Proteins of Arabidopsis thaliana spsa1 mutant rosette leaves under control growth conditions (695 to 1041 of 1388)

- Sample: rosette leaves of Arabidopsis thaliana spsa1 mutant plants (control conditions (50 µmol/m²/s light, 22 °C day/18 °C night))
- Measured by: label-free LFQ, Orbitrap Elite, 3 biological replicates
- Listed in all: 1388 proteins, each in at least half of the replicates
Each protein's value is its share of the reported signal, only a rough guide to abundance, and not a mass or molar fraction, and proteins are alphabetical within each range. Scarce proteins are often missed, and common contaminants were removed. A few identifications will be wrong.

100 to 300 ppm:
- ALDH5F1 Succinate-semialdehyde dehydrogenase, mitochondrial
- AT3G12050 Aha1 domain-containing protein
- AT5G13420.1 Aldolase-type TIM barrel family protein
- CYTC-1 Cytochrome c-1
- FUM1 Fumarate hydratase 1, mitochondrial
- HHL1 Protein HHL1, chloroplastic
- IMDH2 3-isopropylmalate dehydrogenase 2, chloroplastic
- NTF2 Nuclear transport factor 2
- PAP9 Probable plastid-lipid-associated protein 9, chloroplastic
- RPS9B Small ribosomal subunit protein uS4z

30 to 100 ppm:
- ABCG36 ABC transporter G family member 36
- ACCT2 Acetyl-CoA acetyltransferase 2
- ACLA-3 ATP-citrate synthase alpha chain protein 3
- ACR12 ACT domain-containing protein ACR12
- ACX1 Peroxisomal acyl-coenzyme A oxidase 1
- ADF4/ADF1 Actin-depolymerizing factor 4
- AER NADPH-dependent oxidoreductase 2-alkenal reductase
- AGAL1 Alpha-galactosidase 1
- AGAL3 Alpha-galactosidase 3
- AHB2 Anaerobic nitrite reductase AHB2
- AIM1 Peroxisomal fatty acid beta-oxidation multifunctional protein AIM1
- ALATS Alanine--tRNA ligase
- ALDH10A8 Aminoaldehyde dehydrogenase ALDH10A8, chloroplastic
- ALDH12A1 Delta-1-pyrroline-5-carboxylate dehydrogenase 12A1, mitochondrial
- ALDH6B2 Methylmalonate-semialdehyde dehydrogenase [acylating], mitochondrial
- ALY2 THO complex subunit 4B
- AMI1 Amidase 1
- ANN2 Annexin D2
- APK1 Adenylyl-sulfate kinase 1, chloroplastic
- ARF1 ADP-ribosylation factor 1
- ASN2 Asparagine synthetase [glutamine-hydrolyzing] 2
- ASP2 Aspartate aminotransferase, cytoplasmic isozyme 1
- AT1G01080 RNA-binding (RRM/RBD/RNP motifs) family protein
- AT1G03230.1 Eukaryotic aspartyl protease family protein
- At1g07700 Thioredoxin-like 4, chloroplastic
- At1g08110 Lactoylglutathione lyase
- AT1G10590 Nucleic acid-binding, OB-fold-like protein
- AT1G12230 Aldolase superfamily protein
- At1g13690 (thale cress) hypothetical protein
- AT1G18070 Translation elongation factor EF1A/initiation factor IF2gamma family protein
- AT1G21630 Calcium-binding EF hand family protein
- At1g21680 DPP6 N-terminal domain-like protein
- At1g24050 RNA-processing, Lsm domain
- At1g26550 FKBP-like peptidyl-prolyl cis-trans isomerase family protein
- AT1G29250.1 Alba DNA/RNA-binding protein
- At1g29670 GDSL esterase/lipase At1g29670
- At1g29880 Glycine--tRNA ligase, mitochondrial 1
- At1g31160 HISTIDINE TRIAD NUCLEOTIDE-BINDING 2
- At1g43560 Thioredoxin Y2, chloroplastic
- At1g49750 Leucine-rich repeat (LRR) family protein
- At1g50450 Saccharopine dehydrogenase
- AT1G52510 alpha/beta-Hydrolases superfamily protein
- AT1G52730 Transducin/WD40 repeat-like superfamily protein
- At1g54220 Dihydrolipoyllysine-residue acetyltransferase component 3 of pyruvate dehydrogenase complex, mitochondrial
- At1g58270 TRAF-like family protein
- At1g60000 RNA-binding (RRM/RBD/RNP motifs) family protein
- AT1G69510 cAMP-regulated phosphoprotein 19-related protein
- At1g70820 phosphoglucomutase, putative / glucose phosphomutase, putative
- AT1G78150 unknown protein
- At1g78850 EP1-like glycoprotein 3
- At2g20760 Clathrin light chain 1
- At2g21390 Coatomer subunit alpha-2
- AT2G26210 Ankyrin repeat family protein
- At2g30620/At1g06760 Histone H1.2
- At2g33255 Haloacid dehalogenase-like hydrolase domain-containing protein At2g33255
- At2g35010 Thioredoxin O1, mitochondrial
- At2g36145 unknown protein
- AT2G36410 Family of unknown function (DUF662)
- At2g37500 Arginine biosynthesis bifunctional protein ArgJ, chloroplastic
- At2g39080 NAD(P)-binding Rossmann-fold superfamily protein
- At2g40660 Nucleic acid-binding, OB-fold-like protein
- At2g44310 Calcium-binding EF-hand family protein
- At2g47710 Adenine nucleotide alpha hydrolases-like superfamily protein
- At3g05900 neurofilament protein-related
- At3g07470 Protein of unknown function, DUF538
- AT3G07480.1 2Fe-2S ferredoxin-like superfamily protein
- AT3G11400 eukaryotic translation initiation factor 3G1
- AT3G11780 MD-2-related lipid recognition domain-containing protein / ML domain-containing protein
- At3g17940 Galactose mutarotase-like superfamily protein
- At3g21360 Clavaminate synthase-like protein At3g21360
- AT3G28300.1 Protein of unknown function (DUF677)
- AT3G29185 Domain of unknown function (DUF3598)
- AT3G44620 protein tyrosine phosphatases
- At3g51890 Clathrin light chain 3
- At3g53560 Tetratricopeptide repeat (TPR)-like superfamily protein
- At3g53970 Probable proteasome inhibitor
- At3g57050 Cystathionine beta-lyase, chloroplastic
- AT3G63160.1 FUNCTIONS IN: molecular_function unknown
- At4g09670 Uncharacterized oxidoreductase At4g09670
- At4g10480 Nascent polypeptide-associated complex subunit alpha-like protein 4
- At4g11175 Translation initiation factor IF-1, chloroplastic
- At4g17560 Large ribosomal subunit protein bL19cz
- At4g17830 Acetylornithine deacetylase
- At4g18440 L-Aspartase-like family protein
- AT4G19880 Glutathione S-transferase family protein
- AT4G20760.1 NAD(P)-binding Rossmann-fold superfamily protein
- At4g25900 Galactose mutarotase-like superfamily protein
- At4g27130 Protein translation factor SUI1 homolog 1
- At4g27700 Rhodanese-like domain-containing protein 14, chloroplastic
- At4g29120 Probable 3-hydroxyisobutyrate dehydrogenase-like 1, mitochondrial
- At4g33500 Probable protein phosphatase 2C 62
- At4g33640 Costars family protein At4g33640
- AT4G39960.1 Molecular chaperone Hsp40/DnaJ family protein
- AT5G03660 Family of unknown function (DUF662)
- At5g07030 Eukaryotic aspartyl protease family protein
- AT5G08060.1 unknown protein
- AT5G11200 DEAD/DEAH box RNA helicase family protein
- At5g13980 Probable alpha-mannosidase At5g13980
- AT5G14260 Rubisco methyltransferase family protein
- At5g16450 Putative 4-hydroxy-4-methyl-2-oxoglutarate aldolase 2
- AT5G17530 phosphoglucosamine mutase family protein
- At5g18400 Anamorsin homolog
- AT5G19140 Aluminium induced protein with YGL and LRDR motifs
- At5g19370 Rhodanese-like/PpiC domain-containing protein 12, chloroplastic
- At5g22580 Stress-response A/B barrel domain-containing protein At5g22580
- At5g37475 Translation initiation factor eIF3 subunit
- At5g40450 unknown protein
- At5g43830 Aluminium induced protein with YGL and LRDR motifs
- AT5G44020.1 HAD superfamily, subfamily IIIB acid phosphatase
- At5g47030 ATP synthase subunit delta', mitochondrial
- At5g47890 NADH dehydrogenase [ubiquinone] 1 alpha subcomplex subunit 2
- At5g48480 Uncharacterized protein At5g48480
- At5g50100 Uncharacterized protein At5g50100, chloroplastic
- At5g52960 unknown protein
- At5g53140 Probable protein phosphatase 2C 76
- AT5G53620 unknown protein
- At5g57040 Lactoylglutathione lyase / glyoxalase I family protein
- AT5G62350.1 Plant invertase/pectin methylesterase inhibitor superfamily protein
- ATP1 Probable pterin-4-alpha-carbinolamine dehydratase, chloroplastic
- AXS1 UDP-D-apiose/UDP-D-xylose synthase 1
- BCAT4 Methionine aminotransferase BCAT4
- BCCP1 Biotin carboxyl carrier protein of acetyl-CoA carboxylase 1, chloroplastic
- BGLU44/BGLU43 Beta-glucosidase 44
- BIP2 Heat shock 70 kDa protein BIP2
- BOB1 Protein BOBBER 1
- BXL1 Beta-D-xylosidase 1
- CAD4 Cinnamyl alcohol dehydrogenase 4
- CAD5 Cinnamyl alcohol dehydrogenase 5
- CAO Signal recognition particle 43 kDa protein, chloroplastic
- CATHB3 Cathepsin B-like protease 3
- CBR2 NADH-cytochrome b5 reductase-like protein
- CCD1 Carotenoid 9,10(9',10')-cleavage dioxygenase 1
- CCT1 T-complex protein 1 subunit alpha
- CCT3 T-complex protein 1 subunit gamma
- CCT8 T-complex protein 1 subunit theta
- CEQORH Chloroplast envelope quinone oxidoreductase homolog
- CHLD Magnesium-chelatase subunit ChlD, chloroplastic
- CHLH Magnesium-chelatase subunit ChlH, chloroplastic
- CLPP3 ATP-dependent Clp protease proteolytic subunit 3, chloroplastic
- CLPR2 ATP-dependent Clp protease proteolytic subunit-related protein 2, chloroplastic
- CLPT1 ATP-dependent Clp protease ATP-binding subunit CLPT1, chloroplastic
- CML14 Probable calcium-binding protein CML14
- CRK9/CRK8 Putative cysteine-rich receptor-like protein kinase 9
- CYCLASE1/CYCLASE3 Cyclase-like protein 1
- CYSD2 Bifunctional L-3-cyanoalanine synthase/cysteine synthase D2
- DAPB1/DAPB2 4-hydroxy-tetrahydrodipicolinate reductase 1, chloroplastic
- DCD Bifunctional D-cysteine desulfhydrase/1-aminocyclopropane-1-carboxylate deaminase, mitochondrial
- DEGP8 Protease Do-like 8, chloroplastic
- DHQS 3-dehydroquinate synthase, chloroplastic
- DHS2 Phospho-2-dehydro-3-deoxyheptonate aldolase 2, chloroplastic
- DJ1B Protein DJ-1 homolog B
- DRP1A Phragmoplastin DRP1A
- DRP2A Dynamin-2A
- DSK2B Ubiquitin domain-containing protein DSK2b
- DVR Divinyl chlorophyllide a 8-vinyl-reductase, chloroplastic
- E1 ALPHA Pyruvate dehydrogenase E1 component subunit alpha-1, mitochondrial
- EIF4B2 Eukaryotic translation initiation factor 4B2
- EIF4B3 Eukaryotic translation initiation factor 4B3
- EIF4G Eukaryotic translation initiation factor 4G
- EMB3003 Dihydrolipoyllysine-residue acetyltransferase component 5 of pyruvate dehydrogenase complex, chloroplastic
- EPSIN1 Clathrin interactor EPSIN 1
- FAB2 Stearoyl-[acyl-carrier-protein] 9-desaturase 7, chloroplastic
- FAH Fumarylacetoacetase
- FKBP12 Peptidyl-prolyl cis-trans isomerase FKBP12
- FKBP16-1 Peptidyl-prolyl cis-trans isomerase FKBP16-1, chloroplastic
- FKBP20-2 Peptidyl-prolyl cis-trans isomerase FKBP20-2, chloroplastic
- FLA1 Fasciclin-like arabinogalactan protein 1
- FLA2 Fasciclin-like arabinogalactan protein 2
- FLOT1 Flotillin-like protein 1
- FOLD4 Bifunctional protein FolD 4, chloroplastic
- FQR1/At4g27270 NAD(P)H dehydrogenase (quinone) FQR1
- FREE1 Protein FREE1
- FTRA2 Ferredoxin-thioredoxin reductase subunit A2, chloroplastic
- FTSH8 ATP-dependent zinc metalloprotease FTSH 8, chloroplastic
- GAL1 Galactokinase
- GAPCP1/GAPCP2 Glyceraldehyde-3-phosphate dehydrogenase GAPCP1, chloroplastic
- GATA Glutamyl-tRNA(Gln) amidotransferase subunit A, chloroplastic/mitochondrial
- GATC Glutamyl-tRNA(Gln) amidotransferase subunit C, chloroplastic/mitochondrial
- GDI1 Guanosine nucleotide diphosphate dissociation inhibitor 1
- GEP Probable glutamyl endopeptidase, chloroplastic
- GLN1-1 Glutamine synthetase cytosolic isozyme 1-1
- GLO2 Glycolate oxidase 2
- GLT1 Glutamate synthase 1 [NADH], chloroplastic
- GLY3 Persulfide dioxygenase ETHE1 homolog, mitochondrial
- GNAT7 GCN5-related N-acetyltransferase 7, chloroplastic
- GRXS12 Monothiol glutaredoxin-S12, chloroplastic
- GRXS16 Bifunctional monothiol glutaredoxin-S16, chloroplastic
- GRXS17 Monothiol glutaredoxin-S17
- GUN4 Tetrapyrrole-binding protein, chloroplastic
- GWD1 Alpha-glucan water dikinase 1, chloroplastic
- HCF101 Fe-S cluster assembly factor HCF101, chloroplastic
- HCF244 Protein HIGH CHLOROPHYLL FLUORESCENCE PHENOTYPE 244, chloroplastic
- HISN1B ATP phosphoribosyltransferase 2, chloroplastic
- HISN8 Histidinol dehydrogenase, chloroplastic
- HOL1 Thiocyanate methyltransferase 1
- HSK Homoserine kinase
- HSP70-2/HSP70-18 Heat shock 70 kDa protein 2
- HSP70-4 Heat shock 70 kDa protein 4
- HSP90-6 Heat shock protein 90-6, mitochondrial
- IDH6 Isocitrate dehydrogenase [NAD] catalytic subunit 6, mitochondrial
- IMPA2 Importin subunit alpha-2
- IPS1/IPS3 Inositol-3-phosphate synthase isozyme 1
- KDSA1 2-dehydro-3-deoxyphosphooctonate aldolase 1
- KIN14A Kinesin-like protein KIN-14A
- KTI5 Kunitz trypsin inhibitor 5
- LESV Protein LIKE EARLY STARVATION, chloroplastic
- LTP6 Non-specific lipid-transfer protein 6
- LYSA2/LYSA1 Diaminopimelate decarboxylase 2, chloroplastic
- MAM1 Methylthioalkylmalate synthase 1, chloroplastic
- MAP65-1 65-kDa microtubule-associated protein 1
- MAP70.4 Microtubule-associated protein 70-4
- MBP1 Myrosinase-binding protein 1
- MENB 1,4-dihydroxy-2-naphthoyl-CoA synthase, peroxisomal
- MES10 Methylesterase 10
- MES2 Methylesterase 2
- MES3 Methylesterase 3
- MMT1 Methionine S-methyltransferase
- MORF2 Multiple organellar RNA editing factor 2, chloroplastic
- MOS11 Protein MODIFIER OF SNC1 11
- MPA1 Puromycin-sensitive aminopeptidase
- ndhO NAD(P)H-quinone oxidoreductase subunit O, chloroplastic
- ndhU NAD(P)H-quinone oxidoreductase subunit U, chloroplastic
- NLP3 Omega-amidase, chloroplastic
- NMT1 Glycylpeptide N-tetradecanoyltransferase 1
- NMT2 Phosphoethanolamine N-methyltransferase 2
- NTF2B Nuclear transport factor 2B
- NUDT3 Nudix hydrolase 3
- NUDT7 Nudix hydrolase 7
- NUP50A Nuclear pore complex protein NUP50A
- OEP161 Outer envelope pore protein 16-1, chloroplastic
- OMT1 Flavone 3'-O-methyltransferase 1
- OPR1 12-oxophytodienoate reductase 1
- OPR3 12-oxophytodienoate reductase 3
- OVA3 Glutamate--tRNA ligase, chloroplastic/mitochondrial
- OVA6 Proline--tRNA ligase, chloroplastic/mitochondrial
- P23-1 Co-chaperone protein p23-1
- PAA1 Proteasome subunit alpha type-6-A
- PAG1 Proteasome subunit alpha type-3
- PAP12 Probable plastid-lipid-associated protein 12, chloroplastic
- PBB1 Proteasome subunit beta type-7-A
- PBE1 Proteasome subunit beta type-5-A
- PBG1 Proteasome subunit beta type-4
- PCS1 Glutathione gamma-glutamylcysteinyltransferase 1
- PDF1B Peptide deformylase 1B, chloroplastic/mitochondrial
- PDH-E1 ALPHA Pyruvate dehydrogenase E1 component subunit alpha-3, chloroplastic
- PDIL1-3 Protein disulfide isomerase-like 1-3
- PDIL1-4 Protein disulfide isomerase-like 1-4
- petA Cytochrome f
- PEX14 Peroxisomal membrane protein PEX14
- PFP-BETA1 Pyrophosphate--fructose 6-phosphate 1-phosphotransferase subunit beta 1
- PGDH2 D-3-phosphoglycerate dehydrogenase 2, chloroplastic
- PGI1 Glucose-6-phosphate isomerase 1, chloroplastic
- PHB3/PHB4 Prohibitin-3, mitochondrial
- PHOT1 Phototropin-1
- PHOT2 Phototropin-2
- PIFI Protein POST-ILLUMINATION CHLOROPHYLL FLUORESCENCE INCREASE, chloroplastic
- PKP1 Plastidial pyruvate kinase 1, chloroplastic
- PKP2 Plastidial pyruvate kinase 2
- PLAT2 PLAT domain-containing protein 2
- PMD2 Peroxisomal and mitochondrial division factor 2
- PNSL2 Photosynthetic NDH subunit of lumenal location 2, chloroplastic
- PP2AA1 Serine/threonine-protein phosphatase 2A 65 kDa regulatory subunit A alpha isoform
- PPA2 Soluble inorganic pyrophosphatase 2
- PRP19B Pre-mRNA-processing factor 19 homolog 2
- PSA3 Photosystem I assembly factor PSA3, chloroplastic
- PSAF Photosystem I reaction center subunit III, chloroplastic
- PSAT2 Phosphoserine aminotransferase 2, chloroplastic
- PU1 Pullulanase 1, chloroplastic
- PYL1 Abscisic acid receptor PYL1
- QCR6-1 Cytochrome b-c1 complex subunit 6-1, mitochondrial
- RACK1C Small ribosomal subunit protein RACK1x
- RAF1.1 Rubisco accumulation factor 1.1, chloroplastic
- RBG2 Glycine-rich RNA-binding protein 2, mitochondrial
- RBG5 Glycine-rich RNA-binding protein 5, mitochondrial
- RD29A Low-temperature-induced 78 kDa protein
- RH11 DEAD-box ATP-dependent RNA helicase 11
- RHM1 Trifunctional UDP-glucose 4,6-dehydratase/UDP-4-keto-6-deoxy-D-glucose 3,5-epimerase/UDP-4-keto-L-rhamnose-reductase RHM1
- RPL10 Large ribosomal subunit protein uL10c
- RPL10AA/RPL10AB/RPL10AC Large ribosomal subunit protein uL1z
- RPL17A/RPL17B Large ribosomal subunit protein uL22z
- RPL18 Large ribosomal subunit protein uL18c
- RPL23A Large ribosomal subunit protein uL14x/uL14z/uL14y
- RPL26A Large ribosomal subunit protein uL24z
- RPL38A Large ribosomal subunit protein eL38z/eL38y
- RPL4A Large ribosomal subunit protein uL4z
- RPL7B Large ribosomal subunit protein uL30y
- RPN10 26S proteasome non-ATPase regulatory subunit 4 homolog
- RPN11 26S proteasome non-ATPase regulatory subunit 14 homolog
- RPN12A 26S proteasome non-ATPase regulatory subunit 8 homolog A
- RPN3A 26S proteasome non-ATPase regulatory subunit 3 homolog A
- RPN7 26S proteasome non-ATPase regulatory subunit 6 homolog
- RPS15AD/RPS15AA Small ribosomal subunit protein uS8x
- RPS2C Small ribosomal subunit protein uS5x
- RPS3AB Small ribosomal subunit protein eS1y
- RPS7A Small ribosomal subunit protein eS7z
- RPT3 26S proteasome regulatory subunit 6B homolog
- RZ1A Glycine-rich RNA-binding protein RZ1A
- SAM2 S-adenosylmethionine synthase 2
- SBE2.2 1,4-alpha-glucan-branching enzyme 2-2, chloroplastic/amyloplastic
- SBP1 Selenium-binding protein 1
- SBT4.1 Subtilisin-like protease SBT4.1
- SCPL34 Serine carboxypeptidase-like 34
- SDH1-1 Succinate dehydrogenase [ubiquinone] flavoprotein subunit 1, mitochondrial
- SDH2-1/SDH2-2 Succinate dehydrogenase [ubiquinone] iron-sulfur subunit 1, mitochondrial
- SGT1A Protein SGT1 homolog A
- SKIP SNW/SKI-interacting protein
- SKL1 Probable inactive shikimate kinase like 1, chloroplastic
- SKL2 Probable inactive shikimate kinase like 2, chloroplastic
- SKP1B SKP1-like protein 1B
- SPDSYN1 Spermidine synthase 1
- SPP2 Probable sucrose-phosphatase 2
- SS1 Starch synthase 1, chloroplastic/amyloplastic
- SUFE1 SufE-like protein 1, chloroplastic/mitochondrial
- SUR1 S-alkyl-thiohydroximate lyase SUR1
- SVR3 Putative elongation factor TypA-like SVR3, chloroplastic
- TATB Sec-independent protein translocase protein TATB, chloroplastic
- THRRS Threonine--tRNA ligase, mitochondrial 1
- TIC40 Protein TIC 40, chloroplastic
- TOL1 TOM1-like protein 1
- TRX5 Thioredoxin H5
- TS1 Threonine synthase 1, chloroplastic
- TUBB6 Tubulin beta-6 chain
- TWN2 Valine--tRNA ligase, mitochondrial 1
- UBC36 Ubiquitin-conjugating enzyme E2 36
- UGD2 UDP-glucose 6-dehydrogenase 2
- UMK3 UMP-CMP kinase 3
- UPP Uracil phosphoribosyltransferase, chloroplastic
- UVR8 Ultraviolet-B receptor UVR8
- VDAC3 Mitochondrial outer membrane protein porin 3
- VHA-C V-type proton ATPase subunit C
- VHA-D V-type proton ATPase subunit D
- VHA-G1 V-type proton ATPase subunit G1
- VPS32.2 Vacuolar protein sorting-associated protein 32 homolog 2
- WLIM2B LIM domain-containing protein WLIM2b
- XYLA Xylose isomerase
- YchF1 Obg-like ATPase 1
- ZFN1 Zinc finger CCCH domain-containing protein 33